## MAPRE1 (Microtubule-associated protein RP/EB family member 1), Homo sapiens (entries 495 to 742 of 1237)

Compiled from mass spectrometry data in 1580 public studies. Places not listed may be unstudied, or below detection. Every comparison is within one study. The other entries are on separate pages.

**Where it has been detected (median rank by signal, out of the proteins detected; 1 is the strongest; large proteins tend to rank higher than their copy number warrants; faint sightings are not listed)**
• CD8+ T cells: #480 of 2400 (4 studies, 280 to 1800)
• colon organoids: #570 of 3300 (3 studies, 470 to 630)
• WM-266-4 cells: #490 of 2500 (1 study)
• skeletal muscle organoids: #300 of 920 (1 study)
• pancreatic tumor stroma: #430 of 1900 (1 study)
• blood serum: #360 of 1300 (1 study)
• bone marrow mesenchymal progenitor cells: #590 of 3500 (1 study)
• chronic lymphocytic leukemia cells: #620 of 3800 (3 studies, 510 to 830)
• SK-N-SH cells (Homo sapiens with Severe acute respiratory syndrome coronavirus 2): #680 of 4600 (1 study)
• Caki-1 cells: #470 of 2200 (3 studies, 360 to 520)
• A-498 cells: #730 of 5300 (2 studies, 400 to 1100)
• SKM-1 cells: #770 of 6000 (1 study)
• oral squamous cell carcinoma: #680 of 4600 (1 study)
• ACH-3P cells: #510 of 2600 (1 study)
• SK-N-SH cells (Homo sapiens with Japanese encephalitis virus): #570 of 3200 (1 study)
• HFF-1 cells (Homo sapiens with Human betaherpesvirus 5): #720 of 5100 (1 study)
• glomeruli: #400 of 1600 (3 studies, 380 to 680)
• ovarian clear cell carcinoma cells: #790 of 6100 (1 study)
• ES-2 cells: #700 of 4800 (1 study)
• cholangiocytes: #870 of 7500 (1 study)
• MCF7 and T47D cells: #870 of 7400 (1 study)
• BEAS-2B cells: #510 of 2500 (3 studies, 330 to 640)
• NALM-6 cells: #920 of 8100 (1 study)
• bronchial epithelial cells (Homo sapiens with Severe acute respiratory syndrome-related coronavirus): #750 of 5400 (1 study)
• ARPE-19 cells: #820 of 6600 (2 studies, 730 to 920)
• B cells: #550 of 2900 (3 studies, 480 to 1300)
• cardiac fibroblasts: #580 of 3200 (2 studies, 540 to 610)
• BT-474 cells: #780 of 5800 (4 studies, 570 to 1900)
• NIH:OVCAR-3 cells: #720 of 4900 (1 study)
• femoral artery: #620 of 3600 (1 study)
• fibroblasts: #780 of 5700 (6 studies, 610 to 940)
• lung endothelial cells: #950 of 8500 (1 study)
• HFFF-TERT fibroblasts (Homo sapiens with human cytomegalovirus): #790 of 5800 (1 study)
• KG-1 cells: #810 of 6000 (1 study)
• giant cell tumor of bone cells: #870 of 7000 (1 study)
• paraganglioma: #610 of 3500 (1 study)
• HCA2 fibroblasts: #460 of 2000 (1 study)
• LNCaP-abl cells: #450 of 1900 (1 study)
• astrocytes (Homo sapiens with Severe acute respiratory syndrome coronavirus 2): #780 of 5600 (1 study)
• kidney organoids: #650 of 3800 (2 studies, 610 to 690)
• pericytes (Homo sapiens with Human immunodeficiency virus 1 with Severe acute respiratory syndrome coronavirus 2): #850 of 6500 (1 study)
• HepAD38 cells: #700 of 4400 (1 study)
• SK-N-SH cells (Homo sapiens with West Nile virus): #600 of 3200 (1 study)
• MRC-5 cells: #630 of 3500 (3 studies, 240 to 710)
• SK-N-SH cells: #610 of 3300 (1 study)
• lymph node perfusate: #410 of 1500 (1 study)
• Tig120 fibroblasts: #620 of 3500 (1 study)
• CD34+ bone marrow cells: #680 of 4100 (1 study)
• leukocytes: #310 of 880 (1 study)
• epidermis: #530 of 2400 (2 studies, 490 to 560)
• mature monocyte-derived dendritic cells: #660 of 3800 (1 study)
• bronchial epithelial cells (Homo sapiens with Severe acute respiratory syndrome coronavirus 2): #780 of 5400 (1 study)
• AML cells: #810 of 5800 (4 studies, 650 to 1100)
• SNU-387 cells: #850 of 6300 (2 studies, 280 to 1400)
• pancreatic ductal adenocarcinoma cells: #410 of 1400 (1 study)
• NCM460 cells: #390 of 1300 (1 study)
• lymphoblastoid cells: #650 of 3600 (2 studies, 640 to 650)
• endometrium: #680 of 4000 (1 study)
• monocytes (Homo sapiens with Zika virus): #580 of 2800 (1 study)
• transplanted colon organoids: #740 of 4700 (1 study)
• kidney endothelial cells: #1000 of 8500 (1 study)
• MOLM-13 cells: #760 of 4800 (4 studies, 470 to 1200)
• bronchial epithelial cells: #660 of 3700 (3 studies, 640 to 830)
• infrarenal aorta: #530 of 2300 (1 study)
• iPSC-derived endothelial cells: #900 of 6700 (1 study)
• peripheral blood AML blasts: #820 of 5500 (1 study)
• cancer cell lines: #910 of 6900 (2 studies, 440 to 1400)
• naive pluripotent stem cells: #720 of 4300 (1 study)
• hepatic stellate cells: #880 of 6400 (1 study)
• Huh7 cells (Homo sapiens with Dengue virus): #470 of 1800 (1 study)
• medulloblastoma: #970 of 7700 (2 studies, 590 to 1300)
• ME-1 cells: #840 of 5800 (1 study)
• melanoma: #950 of 7300 (3 studies, 910 to 960)
• organotypic epidermis: #910 of 6700 (1 study)
• pancreatic islets: #760 of 4700 (3 studies, 630 to 1200)
• HFFF2 cells (Homo sapiens with Human betaherpesvirus 5): #920 of 6800 (1 study)
• white blood cells: #510 of 2100 (2 studies, 400 to 620)
• bone marrow mesenchymal stem cells: #700 of 4000 (3 studies, 110 to 720)
• circulating osteoprogenitor cells: #600 of 2900 (1 study)
• articular chondrocytes: #950 of 7200 (1 study)
• jejunal enteroids: #920 of 6700 (1 study)
• gingival crevicular fluid: #340 of 880 (1 study)
• differentiated SH-SY5Y cells: #420 of 1300 (1 study)
• MKL-1 cells (Homo sapiens with Merkel cell polyomavirus): #720 of 3900 (1 study)
• mammary epithelial and breast cancer cell lines: #750 of 4300 (1 study)
• colon mucosa: #700 of 3700 (4 studies, 560 to 950)
• cardiac organoids: #830 of 5200 (2 studies, 660 to 1000)
• iPSC-derived neural stem cells: #440 of 1500 (1 study)
• testis: #720 of 3900 (2 studies, 610 to 820)
• PeTa cells: #700 of 3700 (1 study)
• H460 cells: #800 of 4800 (2 studies, 780 to 820)
• pericytes: #940 of 6500 (1 study)
• iPSC-derived neural stem cells (Homo sapiens with Dengue virus): #450 of 1500 (1 study)
• LNCaP cells: #820 of 5000 (8 studies, middle half 670 to 1100)
• liver endothelial cells: #1100 of 8400 (1 study)
• blood outgrowth endothelial cells: #1100 of 8300 (1 study)
• SNU-475 cells: #370 of 1000 (1 study)
• colon: #770 of 4300 (9 studies, middle half 710 to 890)
• A375R cells: #880 of 5600 (1 study)
• tumor pericytes: #880 of 5600 (1 study)
• cervical squamous cell carcinoma cells: #940 of 6300 (1 study)
• KYSE-270 cells: #1100 of 8300 (1 study)
• astrocytes: #740 of 4000 (3 studies, 450 to 840)
• dermis: #590 of 2500 (2 studies, 560 to 630)
• SK-BR-3 cells: #880 of 5600 (3 studies, 370 to 2200)
• valve interstitial cells: #1000 of 7600 (1 study)
• substantia nigra: #820 of 4800 (3 studies, 600 to 1400)
• cardiac endothelial cells: #1100 of 8400 (1 study)
• placenta barrier model: #1000 of 7000 (1 study)
• MCF10A cells: #700 of 3400 (11 studies, middle half 570 to 940)
• dorsal subventricular zone: #330 of 770 (1 study)
• HPDE cells: #600 of 2500 (1 study)
• HSMM-C3 cells: #770 of 4100 (1 study)
• adipose-derived stem cells: #660 of 3100 (1 study)
• brain: #820 of 4700 (5 studies, 560 to 1500)
• LM2 cells: #1000 of 7400 (1 study)
• esophagus: #820 of 4600 (4 studies, 730 to 1200)
• retina: #780 of 4100 (2 studies, 750 to 800)
• MEL202 R625G-DEG cells: #1100 of 7900 (1 study)
• red blood cells: #360 of 840 (3 studies, 350 to 580)
• CHME3 cells: #750 of 3800 (1 study)
• skin fibroblasts: #780 of 4100 (9 studies, middle half 640 to 880)
• inner foreskin: #300 of 580 (1 study)
• exocrine pancreas: #940 of 5800 (2 studies, 900 to 970)
• H441 cells: #1100 of 7600 (3 studies, 580 to 1600)
• glomerulus: #500 of 1600 (6 studies, 330 to 1600)
• nasal mucosa: #780 of 4000 (1 study)
• cortical plate: #630 of 2600 (1 study)
• bone marrow stromal cells: #660 of 2800 (2 studies, 350 to 970)
• HPAC cells: #610 of 2400 (3 studies, 520 to 1000)
• stratum corneum: #740 of 3500 (1 study)
• outer foreskin: #310 of 600 (1 study)
• HK-2 cells: #850 of 4600 (2 studies, 840 to 860)
• right atrium: #910 of 5200 (2 studies, 680 to 1200)
• mesenchymal stem cells: #870 of 4800 (4 studies, 360 to 1400)
• bronchoalveolar lavage fluid: #550 of 1900 (4 studies, 380 to 1900)
• placental villi (Homo sapiens with Zika virus): #720 of 3200 (1 study)
• testicular peritubular cells: #640 of 2600 (2 studies, 570 to 710)
• HFFF2 cells: #1000 of 6700 (1 study)
• urothelial cells (Homo sapiens with BK polyomavirus): #1100 of 7500 (1 study)
• infected red blood cells (Plasmodium falciparum with Homo sapiens): #560 of 1900 (1 study)
• striatum: #370 of 840 (1 study)
• WI-38 cells: #640 of 2500 (1 study)
• 786-O cells: #560 of 1900 (2 studies, 190 to 920)
• LUHMES cells: #880 of 4700 (2 studies, 640 to 1100)
• Panc 10.05 cells: #950 of 5500 (1 study)
• iPSC-derived neural stem cells (Homo sapiens with Zika virus): #500 of 1500 (1 study)
• tumor: #1000 of 6200 (1 study)
• prostate cancer organoids: #1100 of 7100 (1 study)
• liver metastasis: #1100 of 7000 (1 study)
• urothelial cells: #1100 of 7500 (1 study)
• sensorimotor cortex: #750 of 3200 (1 study)
• H1975 cells: #720 of 3000 (1 study)
• 1BR3-hTERT cells: #1100 of 7400 (1 study)
• fibroblastic foci: #600 of 2000 (2 studies, 510 to 680)
• MDA-MB-231-LM2 cells: #1000 of 5600 (1 study)
• meibomian gland carcinoma cells: #820 of 3800 (1 study)
• umbilical artery: #300 of 500 (1 study)
• lymph node: #600 of 2000 (1 study)
• glioblastoma stem cells: #730 of 2900 (2 studies, 220 to 1200)
• bone marrow stromal stem cells: #820 of 3700 (1 study)
• iPSC-derived astrocytes: #1100 of 6800 (4 studies, 280 to 3600)
• astrocytes (Homo sapiens with Human immunodeficiency virus 1 with Severe acute respiratory syndrome coronavirus 2): #1000 of 5600 (1 study)
• ovarian carcinoma: #890 of 4400 (1 study)
• pancreatic ductal adenocarcinoma xenograft (Homo sapiens with Mus musculus): #710 of 2800 (1 study)
• HEK293T cells (Homo sapiens with Human immunodeficiency virus 1): #380 of 800 (1 study)
• HL-60 cells: #920 of 4600 (6 studies, 280 to 1600)
• middle temporal gyrus: #770 of 3200 (1 study)
• epithelial cells: #730 of 2900 (1 study)
• TEX cells: #1100 of 6800 (1 study)
• NCH82 cells: #700 of 2600 (1 study)
• OMM2.3 cells: #790 of 3300 (1 study)
• ventricular zone: #700 of 2600 (1 study)
• meningioma: #550 of 1600 (2 studies, 490 to 610)
• NCI-H292 cells: #620 of 2000 (1 study)
• nasal epithelium ALI culture: #900 of 4300 (1 study)
• placental villi: #790 of 3200 (1 study)
• pelvis: #1000 of 5400 (1 study)
• olfactory neuroepithelial cells: #750 of 2900 (1 study)
• frontal cortex: #820 of 3500 (6 studies, 600 to 1200)
• spinal cord: #400 of 820 (1 study)
• SCaBER cells: #1000 of 5400 (1 study)
• nasal epithelium ALI culture (Homo sapiens with Severe acute respiratory syndrome coronavirus 2): #920 of 4300 (1 study)
• pancreas: #940 of 4500 (5 studies, 900 to 1200)
• IGROV1 cells: #1000 of 5200 (1 study)
• pancreatic stroma: #630 of 2000 (1 study)
• rectal cancer: #890 of 4000 (1 study)
• mural thrombus: #580 of 1700 (1 study)
• SF188 cells: #740 of 2800 (1 study)
• prostate tumor xenograft: #540 of 1500 (1 study)
• cancer-associated fibroblasts: #1200 of 6700 (2 studies, 640 to 1700)
• limbal epithelial stem cells: #900 of 4100 (1 study)
• OKF6/TERT1 cells: #920 of 4100 (1 study)
• iris: #750 of 2800 (1 study)
• hippocampus: #930 of 4200 (3 studies, 710 to 1400)
• Ishikawa cells: #1100 of 5400 (2 studies, 780 to 1300)
• prostate: #730 of 2500 (3 studies, 640 to 810)
• bladder cancer cell lines: #1000 of 4900 (1 study)
• cartilage chondrocytes: #810 of 3100 (1 study)
• left atrium: #1100 of 5300 (1 study)
• HEK293T cells (Homo sapiens with Severe acute respiratory syndrome coronavirus 2): #1100 of 5200 (1 study)
• NB1 cells: #1300 of 8300 (2 studies, 550 to 2100)
• bronchoalveolar lavage fluid (Homo sapiens with Severe acute respiratory syndrome coronavirus 2): #390 of 720 (1 study)
• metastatic tumor: #660 of 2100 (1 study)
• jejunal enterocytes: #1100 of 6200 (1 study)
• placenta: #670 of 2100 (2 studies, 610 to 720)
• epidermal keratinocytes: #740 of 2600 (2 studies, 680 to 810)
• bone marrow mesenchymal stromal cells: #1000 of 4800 (2 studies, 750 to 1300)
• H4 cells: #1100 of 5100 (1 study)
• temporal cortex: #1000 of 4800 (2 studies, 510 to 1500)
• VM-Cub-1 cells: #720 of 2400 (1 study)
• thyroid gland: #930 of 4000 (3 studies, 880 to 1000)
• carotid atherosclerotic plaque: #820 of 3000 (2 studies, 650 to 1000)
• vertebra: #1100 of 5700 (1 study)
• colorectal adenoma: #1100 of 5200 (2 studies, 1000 to 1100)
• jejunal mucosa: #1200 of 6400 (1 study)
• RMG-1 cells: #760 of 2500 (1 study)
• breast: #980 of 4200 (4 studies, 590 to 2500)
• hippocampal graft (Homo sapiens with Mus musculus): #1300 of 7600 (1 study)
• medulloblastoma tumor: #1400 of 8300 (1 study)
• exocrine pancreas parenchyma: #760 of 2500 (1 study)
• subcutaneous adipose tissue: #850 of 3100 (4 studies, 630 to 1400)
• PEO1 cells: #1200 of 6300 (1 study)
• mesangial cells: #1300 of 6800 (1 study)
• lung: #850 of 3100 (11 studies, middle half 590 to 1100)
• gingival crevicular fluid (Homo sapiens with microbial community): #760 of 2500 (1 study)
• tear fluid and conjunctival cells: #510 of 1100 (1 study)
• spleen: #880 of 3200 (1 study)
• 3D intestinal model: #510 of 1100 (1 study)
• foreskin fibroblasts: #850 of 3000 (3 studies, 590 to 1500)
• kidney cortex: #1100 of 4600 (2 studies, 900 to 1200)
• interventricular septum: #1200 of 5400 (1 study)
• medulla oblongata: #840 of 2900 (1 study)
• lateral ganglionic eminence: #440 of 770 (1 study)
• VL-17A cells: #1200 of 6100 (1 study)
• cerebellar white matter: #470 of 890 (1 study)
• kidney tubulointerstitium: #1300 of 6800 (1 study)
• PC-3 and PC-3M cells: #820 of 2600 (1 study)
• SW1710 cells: #810 of 2500 (1 study)
• KM12L4a cells: #1200 of 5600 (1 study)
• 1411H cells: #740 of 2100 (1 study)
• granulosa cells: #1000 of 4000 (4 studies, 450 to 1300)
• menstrual blood-derived mesenchymal stem cells: #580 of 1300 (1 study)
• breast cell lines: #800 of 2300 (1 study)
• renal proximal tubular epithelial cells (Homo sapiens with BK polyomavirus): #1400 of 7500 (1 study)
• alveolar type 2 epithelial cells: #840 of 2600 (1 study)
• CuFi-5 cells: #1000 of 3700 (1 study)
• white matter: #740 of 2000 (6 studies, 610 to 1200)